## ntf2 Nuclear transport factor 2 in Schizosaccharomyces pombe [Q10100]

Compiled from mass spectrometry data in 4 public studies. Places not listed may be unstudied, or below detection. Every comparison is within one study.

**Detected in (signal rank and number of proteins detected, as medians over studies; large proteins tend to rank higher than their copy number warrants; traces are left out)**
• cultured cells — no. 690 of 2400 (3 studies, 540 to 700)

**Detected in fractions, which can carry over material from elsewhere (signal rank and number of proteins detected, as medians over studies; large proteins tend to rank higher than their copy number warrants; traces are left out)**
• cultured cells, culture medium — no. 400 of 2800 (1 study)

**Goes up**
• phosphate starvation for 12 h vs phosphate-replete medium [culture medium of Schizosaccharomyces pombe cells grown in defined synthetic medium for 12 h]: 6.1× (n=3)